== Serine/threonine-protein phosphatase 6 regulatory subunit 1 (Ppp6r1) in Mesocricetus auratus [A0A1U7QZ83] ==

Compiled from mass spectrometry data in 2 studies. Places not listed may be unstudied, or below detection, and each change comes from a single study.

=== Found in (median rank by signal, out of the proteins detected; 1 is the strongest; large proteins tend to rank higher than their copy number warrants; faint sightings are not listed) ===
• inferior colliculus — #1300 of 5000 (1 study)
• BHK-21 cells — #3600 of 7000 (1 study)

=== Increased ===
• hamster BHK-21 fibroblast cells; 4 °C cold exposure vs 37 °C: 1.4-fold (n=4)